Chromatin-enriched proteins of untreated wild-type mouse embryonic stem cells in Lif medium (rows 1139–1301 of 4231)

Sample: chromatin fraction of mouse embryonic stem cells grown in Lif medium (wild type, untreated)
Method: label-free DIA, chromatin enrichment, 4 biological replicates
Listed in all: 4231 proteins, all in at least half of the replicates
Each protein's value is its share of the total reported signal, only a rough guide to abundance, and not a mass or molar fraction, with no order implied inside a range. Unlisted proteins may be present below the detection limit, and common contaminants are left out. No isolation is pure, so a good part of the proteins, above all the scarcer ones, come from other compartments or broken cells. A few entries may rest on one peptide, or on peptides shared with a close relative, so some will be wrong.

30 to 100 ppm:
2310022A10Rik – Uncharacterized protein C19orf47 homolog [G5E8E3]
A430005L14Rik – RIKEN cDNA A430005L14 gene [E9PUH0]
Aars1 – Alanine--tRNA ligase, cytoplasmic [Q8BGQ7] | annotated in: cytoplasm and nucleus
Abcf2 – ATP-binding cassette sub-family F member 2 [Q99LE6]
Adam23 – Disintegrin and metalloproteinase domain-containing protein 23 [Q9R1V7] | annotated in: cell membrane and secreted
Aldh2 – Aldehyde dehydrogenase, mitochondrial [P47738] | annotated in: mitochondrion
Anapc2 – Anaphase-promoting complex subunit 2 [Q8BZQ7]
Anapc5 – Anaphase-promoting complex subunit 5 [Q8BTZ4] | annotated in: nucleus and cytoplasm
Api5 – Apoptosis inhibitor 5 [O35841] | annotated in: nucleus and cytoplasm
Arf4 – ADP-ribosylation factor 4 [P61750] | annotated in: Golgi and membrane
Asns – Asparagine synthetase [glutamine-hydrolyzing] [Q61024]
Atic – Bifunctional purine biosynthesis protein ATIC [Q9CWJ9] | annotated in: cytoplasm and cytosol
Bcor – BCL-6 corepressor [Q8CGN4] | annotated in: nucleus
Brca2 – Breast cancer type 2 susceptibility protein homolog [P97929] | annotated in: nucleus and cytoplasm
Brd3 – Bromodomain-containing protein 3 [Q8K2F0] | annotated in: nucleus and chromosome
Brd7 – Bromodomain-containing protein 7 [O88665] | annotated in: nucleus and chromosome
Brd8 – Bromodomain-containing protein 8 [Q8R3B7] | annotated in: nucleus
Brwd3 – Bromodomain and WD repeat-containing protein 3 [A2AHJ4]
Casp3 – Caspase-3 [P70677] | annotated in: cytoplasm
Casz1 – Zinc finger protein castor homolog 1 [Q9CWL2] | annotated in: nucleus
Ccar2 – Cell cycle and apoptosis regulator protein 2 [Q8VDP4] | annotated in: nucleus and cytoplasm
Cdc45 – Cell division control protein 45 homolog [Q9Z1X9] | annotated in: nucleus
Cenph – Centromere protein H [Q9QYM8] | annotated in: nucleus and chromosome
Cenpn – Centromere protein N [Q9CZW2] | annotated in: nucleus and chromosome
Cenps – Centromere protein S [Q9D084] | annotated in: nucleus and chromosome
Ckb – Creatine kinase B-type [Q04447] | annotated in: cytoplasm and cytosol
Cpsf6 – Cleavage and polyadenylation specificity factor subunit 6 [Q6NVF9] | annotated in: nucleus and nucleoplasm
Crocc – Rootletin [Q8CJ40] | annotated in: cytoplasm and cytoskeleton
Cryz – Quinone oxidoreductase [P47199] | annotated in: cytoplasm
Csde1 – Cold shock domain-containing protein E1 [Q91W50] | annotated in: cytoplasm and stress granule
Csnk2a1 – Casein kinase II subunit alpha [Q60737] | annotated in: nucleus
Ctnnd1 – Catenin delta-1 [P30999] | annotated in: cell junction and adherens junction
Ctr9 – RNA polymerase-associated protein CTR9 homolog [Q62018] | annotated in: nucleus
Cul5 – Cullin-5 [Q9D5V5] | annotated in: nucleus
Cxxc5 – CXXC-type zinc finger protein 5 [Q91WA4] | annotated in: nucleus and cytoplasm
Ddx20 – Probable ATP-dependent RNA helicase DDX20 [Q9JJY4] | annotated in: cytoplasm and nucleus
Dhx16 – Pre-mRNA-splicing factor ATP-dependent RNA helicase DHX16 [G3X8X0]
Dhx38 – Pre-mRNA-splicing factor ATP-dependent RNA helicase PRP16 [Q80X98]
Dnajc17 – DnaJ homolog subfamily C member 17 [Q91WT4] | annotated in: cytoplasm and nucleus
Dnajc21 – DnaJ homolog subfamily C member 21 [E9Q8D0] | annotated in: cytoplasm and nucleus
Dsp – Desmoplakin [E9Q557] | annotated in: cell junction and desmosome
Eif3c – Eukaryotic translation initiation factor 3 subunit C [Q8R1B4] | annotated in: cytoplasm
Eif3e – Eukaryotic translation initiation factor 3 subunit E [P60229] | annotated in: cytoplasm and nucleus
Eif4g1 – Eukaryotic translation initiation factor 4 gamma 1 [Q6NZJ6] | annotated in: cytoplasm and nucleus
Ell – RNA polymerase II elongation factor ELL [O08856] | annotated in: nucleus and cajal body
Elob – Elongin-B [P62869] | annotated in: nucleus
Elp1 – Elongator complex protein 1 [Q7TT37] | annotated in: cytoplasm and nucleus
Ep400 – E1A-binding protein p400 [Q8CHI8] | annotated in: nucleus
Epc1 – Enhancer of polycomb homolog 1 [Q8C9X6] | annotated in: nucleus and cytoplasm
Epc2 – Enhancer of polycomb homolog 2 [Q8C0I4] | annotated in: nucleus
Fam171a2 – Protein FAM171A2 [A2A699] | annotated in: membrane
Fbxo38 – F-box only protein 38 [Q8BMI0] | annotated in: cytoplasm and cytosol
Fip1l1 – Pre-mRNA 3'-end-processing factor FIP1 [Q9D824] | annotated in: nucleus
Flna – Filamin-A [Q8BTM8] | annotated in: cytoplasm and cell cortex
Flnb – Filamin-B [Q80X90] | annotated in: cytoplasm and cell cortex
Foxr1 – Forkhead box protein R1 [Q3UTB7] | annotated in: nucleus and cytoplasm
Fyttd1 – UAP56-interacting factor [Q91Z49] | annotated in: nucleus and nucleoplasm
Gmps – GMP synthase [glutamine-hydrolyzing] [Q3THK7] | annotated in: cytoplasm and cytosol
Gtf2h3 – General transcription factor IIH subunit 3 [Q8VD76] | annotated in: nucleus
Hadha – Trifunctional enzyme subunit alpha, mitochondrial [Q8BMS1] | annotated in: mitochondrion
Hars2 – Histidine--tRNA ligase, mitochondrial [Q99KK9] | annotated in: mitochondrion
Hmgb3 – High mobility group protein B3 [O54879] | annotated in: nucleus and chromosome
Hmgxb4 – High mobility group protein 2-like 1 [Q80Y32]
Hnrnpll – Heterogeneous nuclear ribonucleoprotein L-like [Q921F4]
Hnrnpul1 – Heterogeneous nuclear ribonucleoprotein U-like protein 1 [Q8VDM6] | annotated in: nucleus
Ice2 – Little elongation complex subunit 2 [Q3UZ18] | annotated in: nucleus
Immt – MICOS complex subunit Mic60 [Q8CAQ8] | annotated in: mitochondrion
Ing4 – Inhibitor of growth protein 4 [Q8C0D7] | annotated in: nucleus
Ing5 – Inhibitor of growth protein 5 [Q9D8Y8] | annotated in: nucleus and chromosome
Ino80c – INO80 complex subunit C [Q8BHA0] | annotated in: nucleus
Ints10 – Integrator complex subunit 10 [Q8K2A7] | annotated in: nucleus
Ints4 – Integrator complex subunit 4 [Q8CIM8] | annotated in: nucleus and cytoplasm
Ints9 – Integrator complex subunit 9 [Q8K114] | annotated in: nucleus and cytoplasm
Ipo7 – Importin-7 [Q9EPL8] | annotated in: cytoplasm and nucleus
Kdm5a – Lysine-specific demethylase 5A [Q3UXZ9] | annotated in: nucleus and nucleolus
Kif23 – Kinesin-like protein KIF23 [E9Q5G3] | annotated in: nucleus and cytoplasm
Klf2 – Krueppel-like factor 2 [Q60843] | annotated in: nucleus
Klf3 – Krueppel-like factor 3 [Q60980] | annotated in: nucleus
Klhl7 – Kelch-like protein 7 [Q8BUL5] | annotated in: nucleus and cytoplasm
Kmt2a – Histone-lysine N-methyltransferase 2A [P55200] | annotated in: nucleus
Kmt5c – Histone-lysine N-methyltransferase KMT5C [Q6Q783] | annotated in: nucleus and chromosome
Lin28b – Protein lin-28 homolog B [Q45KJ6] | annotated in: nucleus and nucleolus
Lman1 – Protein ERGIC-53 [Q9D0F3] | annotated in: endoplasmic reticulum and Golgi
Lonp1 – Lon protease homolog, mitochondrial [Q8CGK3] | annotated in: mitochondrion
Lsg1 – Large subunit GTPase 1 homolog [Q3UM18] | annotated in: cytoplasm and endoplasmic reticulum
Lsm2 – U6 snRNA-associated Sm-like protein LSm2 [O35900] | annotated in: nucleus
Mark2 – Serine/threonine-protein kinase MARK2 [Q05512] | annotated in: cell membrane and lateral cell membrane
Mastl – Serine/threonine-protein kinase greatwall [Q8C0P0] | annotated in: cytoplasm and cytoskeleton
Mest – Mesoderm-specific transcript protein [Q07646] | annotated in: endoplasmic reticulum
Mical1 – [F-actin]-monooxygenase MICAL1 [Q8VDP3] | annotated in: cytoplasm and cytoskeleton
Mrgbp – MRG/MORF4L-binding protein [Q9DAT2] | annotated in: nucleus
Mta3 – Metastasis-associated protein MTA3 [Q924K8] | annotated in: nucleus and cytoplasm
Nars1 – Asparagine--tRNA ligase, cytoplasmic [Q8BP47] | annotated in: cytoplasm
Ncapg2 – Condensin-2 complex subunit G2 [Q6DFV1] | annotated in: nucleus
Nhp2 – H/ACA ribonucleoprotein complex subunit 2 [Q9CRB2] | annotated in: nucleus and nucleolus
Nkap – NF-kappa-B-activating protein [Q9D0F4] | annotated in: nucleus
Nsd3 – Histone-lysine N-methyltransferase NSD3 [Q6P2L6] | annotated in: nucleus and chromosome
Nsmce3 – Non-structural maintenance of chromosomes element 3 homolog [Q9CPR8] | annotated in: cytoplasm and nucleus
Paf1 – RNA polymerase II-associated factor 1 homolog [Q8K2T8] | annotated in: nucleus
Pcgf6 – Polycomb group RING finger protein 6 [Q99NA9] | annotated in: nucleus
Pcm1 – Pericentriolar material 1 protein [Q9R0L6] | annotated in: cytoplasm and cytoskeleton
Pgam1 – Phosphoglycerate mutase 1 [Q9DBJ1]
Pls3 – Plastin-3 [Q99K51] | annotated in: cytoplasm
Pold1 – DNA polymerase delta catalytic subunit [P52431] | annotated in: nucleus
Polr3a – DNA-directed RNA polymerase subunit [B2RXC6]
Pop4 – Ribonuclease P protein subunit p29 [Q9CR08] | annotated in: nucleus and nucleolus
Ppie – Peptidyl-prolyl cis-trans isomerase E [Q9QZH3] | annotated in: nucleus
Ppp1r13l – RelA-associated inhibitor [Q5I1X5] | annotated in: cytoplasm and nucleus
Ppp1r9a – Protein phosphatase 1, regulatory subunit 9A [H3BJD0]
Ppwd1 – Peptidylprolyl isomerase domain and WD repeat-containing protein 1 [Q8CEC6] | annotated in: nucleus
Psmc3 – 26S proteasome regulatory subunit 6A [O88685] | annotated in: cytoplasm and nucleus
Psmc4 – 26S proteasome regulatory subunit 6B [P54775] | annotated in: cytoplasm and nucleus
Psmd13 – 26S proteasome non-ATPase regulatory subunit 13 [Q9WVJ2]
Psmd3 – 26S proteasome non-ATPase regulatory subunit 3 [P14685]
Pus7 – Pseudouridylate synthase 7 homolog [Q91VU7] | annotated in: nucleus
Rab7a – Ras-related protein Rab-7a [P51150] | annotated in: cytoplasmic vesicle and phagosome membrane
Rbm15b – Putative RNA-binding protein 15B [Q6PHZ5] | annotated in: nucleus and nucleoplasm
Rbm45 – RNA-binding protein 45 [Q8BHN5] | annotated in: cytoplasm and nucleus
Riox1 – Ribosomal oxygenase 1 [Q9JJF3] | annotated in: nucleus and nucleolus
Rlf – Rearranged L-myc fusion sequence [A2A7F4]
Rpl22l1 – Ribosomal protein eL22-like 1 [Q9D7S7]
Rpn2 – Dolichyl-diphosphooligosaccharide--protein glycosyltransferase subunit 2 [Q9DBG6] | annotated in: endoplasmic reticulum
Rpp25 – Ribonuclease P protein subunit p25 [Q91WE3] | annotated in: nucleus and nucleolus
Rps23 – Small ribosomal subunit protein uS12 [P62267] | annotated in: cytoplasm and cytosol
Rreb1 – Ras-responsive element-binding protein 1 [Q3UH06] | annotated in: nucleus
Sap130 – Histone deacetylase complex subunit SAP130 [Q8BIH0] | annotated in: nucleus
Setx – Probable helicase senataxin [A2AKX3] | annotated in: nucleus and nucleoplasm
Sfswap – Splicing factor, suppressor of white-apricot homolog [Q3USH5] | annotated in: nucleus
Shmt2 – Serine hydroxymethyltransferase, mitochondrial [Q9CZN7] | annotated in: mitochondrion and cytoplasm
Skic8 – Superkiller complex protein 8 [Q9ERF3] | annotated in: nucleus and cytoplasm
Slc25a1 – Tricarboxylate transport protein, mitochondrial [Q8JZU2] | annotated in: mitochondrion
Sltm – SAFB-like transcription modulator [Q8CH25] | annotated in: nucleus
Smc5 – Structural maintenance of chromosomes protein 5 [Q8CG46] | annotated in: nucleus and chromosome
Snrnp27 – U4/U6.U5 small nuclear ribonucleoprotein 27 kDa protein [Q8K194] | annotated in: nucleus
Snrpb – Small nuclear ribonucleoprotein-associated protein B [P27048] | annotated in: cytoplasm and cytosol
Srsf11 – Serine and arginine-rich splicing factor 11 [F6RDI8]
Sun2 – SUN domain-containing protein 2 [Q8BJS4] | annotated in: nucleus and endosome membrane
Suv39h1 – Histone-lysine N-methyltransferase SUV39H1 [O54864] | annotated in: nucleus and nucleoplasm
Taf1b – TATA box-binding protein-associated factor RNA polymerase I subunit B [P97358] | annotated in: nucleus and nucleolus
Taf1d – TATA box-binding protein-associated factor RNA polymerase I subunit D [Q9D4V4] | annotated in: nucleus
Taf7 – Transcription initiation factor TFIID subunit 7 [Q9R1C0] | annotated in: nucleus
Tgs1 – Trimethylguanosine synthase [Q923W1] | annotated in: cytoplasm and nucleus
Tmem201 – Transmembrane protein 201 [A2A8U2] | annotated in: nucleus
Toe1 – Target of EGR1 protein 1 [Q9D2E2] | annotated in: nucleus and nucleolus
Tp53 – Cellular tumor antigen p53 [P02340] | annotated in: cytoplasm and nucleus
Tpi1 – Triosephosphate isomerase [P17751] | annotated in: cytoplasm
Trim27 – Zinc finger protein RFP [Q62158] | annotated in: nucleus and cytoplasm
Trim71 – E3 ubiquitin-protein ligase TRIM71 [Q1PSW8] | annotated in: cytoplasm and p-body
Tubb2b – Tubulin beta-2B chain [Q9CWF2] | annotated in: cytoplasm and cytoskeleton
Uba1 – Ubiquitin-like modifier-activating enzyme 1 [Q02053] | annotated in: cytoplasm and mitochondrion
Uba2 – SUMO-activating enzyme subunit 2 [Q9Z1F9] | annotated in: cytoplasm and nucleus
Ubp1 – Upstream-binding protein 1 [Q811S7] | annotated in: nucleus
Usp7 – Ubiquitin carboxyl-terminal hydrolase 7 [Q6A4J8] | annotated in: nucleus and cytoplasm
Vdac1 – Non-selective voltage-gated ion channel VDAC1 [Q60932] | annotated in: mitochondrion and cell membrane
Wbp11 – WW domain-binding protein 11 [Q923D5] | annotated in: nucleus and cytoplasm
Xpo1 – Exportin-1 [Q6P5F9] | annotated in: cytoplasm and nucleus
Ybx3 – Y-box-binding protein 3 [Q9JKB3] | annotated in: cytoplasm and nucleus
Zbtb44 – Zinc finger and BTB domain-containing protein 44 [Q8R0A2] | annotated in: nucleus
Zfp936 – Zinc finger protein 936 [F6QN44]
Zfr – Zinc finger RNA-binding protein [O88532] | annotated in: nucleus and cytoplasm
Znf593 – Zinc finger protein 593 [Q9DB42] | annotated in: nucleus and nucleolus
Znf655 – Zinc finger protein 655 [Q9CZP3] | annotated in: nucleus
Znf710 – Zinc finger protein 710 [Q3U288] | annotated in: nucleus